col-106 Nematode cuticle collagen N-terminal domain-containing protein in Caenorhabditis elegans

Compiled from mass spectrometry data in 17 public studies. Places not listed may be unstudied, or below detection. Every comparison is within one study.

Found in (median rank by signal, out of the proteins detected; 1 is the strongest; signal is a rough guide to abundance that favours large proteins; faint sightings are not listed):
- adult worm | #810 of 2100 (1 study)
- whole organism | #1600 of 4500 (5 studies, 920 to 2600)
- whole body | #1800 of 5100 (4 studies, 1100 to 2800)
- young adult | #2400 of 4900 (3 studies, 400 to 3200)
- whole animal | #2900 of 5200 (2 studies, 2700 to 3100)

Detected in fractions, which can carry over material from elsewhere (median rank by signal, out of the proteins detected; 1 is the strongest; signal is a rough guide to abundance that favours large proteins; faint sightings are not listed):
- whole animal, polysomes | #360 of 2900 (1 study)

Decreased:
- adult day 10 vs adult day 1 — single whole adult Caenorhabditis elegans worms — 1.8x (n=10)
- adult day 10 vs adult day 5 — single whole adult Caenorhabditis elegans worms — 1.9x (n=10)
- day 6 vs day 0, wild type — insoluble protein aggregates from Caenorhabditis elegans — 2.1x (n=3)
- daf-2(e1370) vs wild type, both at day 15 of adulthood — whole adult C. elegans worms — 3.6x (n=4)
- metformin (100 mM) vs untreated, in wild-type worms — whole wild-type Caenorhabditis elegans worms grown on E. coli — 2.3x (n=3)
- cisplatin (300 ug/ml, 6 h) vs untreated, in sek-1 mutants — 1-day-old adult Caenorhabditis elegans sek-1 mutant worms — 1.6x (n=4)

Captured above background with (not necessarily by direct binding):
- TurboID::PRG-1 pull-down vs TurboID::PIE-1 3'UTR control — TurboID proximity-labelling pull-downs from adult Caenorhabditis elegans — 2.8x (n=3)
- TurboID::NPP-14 pull-down vs TurboID::PIE-1 3'UTR control — TurboID proximity-labelling pull-downs from adult Caenorhabditis elegans — 3.5x (n=3)